== Pacs2, Phosphofurin acidic cluster sorting protein 2, Rattus norvegicus ==

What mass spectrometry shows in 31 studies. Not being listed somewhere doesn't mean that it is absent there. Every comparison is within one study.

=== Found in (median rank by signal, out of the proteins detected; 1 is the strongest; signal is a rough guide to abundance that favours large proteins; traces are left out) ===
  blood | #530 of 1400 (1 study)
  spermatids | #1100 of 4200 (1 study)
  oligodendrocyte precursor cells | #1100 of 3400 (1 study)
  spermatocytes | #1300 of 4300 (1 study)
  trigeminal ganglion | #1400 of 4800 (1 study)
  nucleus accumbens | #1700 of 5900 (2 studies, 1200 to 2200)
  INS-1E cells | #2500 of 10000 (1 study)
  cerebellar white matter | #1700 of 4900 (1 study)
  frontal cortex | #2200 of 5800 (2 studies, 2200 to 2300)
  spinal cord | #2600 of 6700 (2 studies, 2100 to 3100)
  hippocampus | #2200 of 4800 (7 studies, 1600 to 3300)
  NR8383 cells | #2600 of 6000 (1 study)
  Sertoli cells | #2400 of 4400 (1 study)
  cerebellum molecular layer | #2600 of 5100 (1 study)
  brain | #2300 of 3900 (3 studies, 2200 to 2500)
  cortical neurons | #2900 of 4700 (1 study)
  testis | #3300 of 5600 (1 study)
  medial amygdala | #3000 of 4500 (1 study)
  neurointermediate lobe of pituitary | #4100 of 7300 (2 studies, 3600 to 4500)
  cultured neuronal cells | #4000 of 6300 (1 study)
  bone marrow mesenchymal stromal cells | #4600 of 7300 (1 study)
  primitive heart tube | #4700 of 7100 (1 study)

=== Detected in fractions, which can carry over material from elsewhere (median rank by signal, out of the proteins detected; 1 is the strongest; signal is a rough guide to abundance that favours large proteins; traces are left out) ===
  INS-1E cells, cytoplasm | #1000 of 6800 (1 study)

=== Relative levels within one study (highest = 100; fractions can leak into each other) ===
  fractions of INS-1E cells: cytoplasm 100, whole 25, nucleus 4, membranes 4

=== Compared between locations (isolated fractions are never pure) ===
  cytoplasm vs total lysate, in Rattus norvegicus INS-1E cells: 2.9-fold higher (n=3)
  membrane fraction vs total lysate, in Rattus norvegicus INS-1E cells: 8.7-fold lower (n=3)
  nucleus vs total lysate, in Rattus norvegicus INS-1E cells: 7.1-fold lower (n=3)

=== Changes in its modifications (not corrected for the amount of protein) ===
  S316 and/or S319 phosphorylation (D3ZJG4): aripiprazole vs untreated, in differentiated rat L6 myotubes: 3.1-fold lower (n=4)
  S395 phosphorylation (D3ZJG4): TPA vs untreated, in differentiated rat L6 myotubes: 3.7-fold higher (n=3)
  S395 phosphorylation (D3ZJG4): hyperosmotic stress vs untreated, in differentiated rat L6 myotubes: 2.7-fold higher (n=3)
  S432 phosphorylation (D3ZJG4): DNP vs untreated, in differentiated rat L6 myotubes: 2.3-fold lower (n=4)
  T687 phosphorylation (D3ZJG4): hyperosmotic stress vs untreated, in differentiated rat L6 myotubes: 1.9-fold higher (n=3)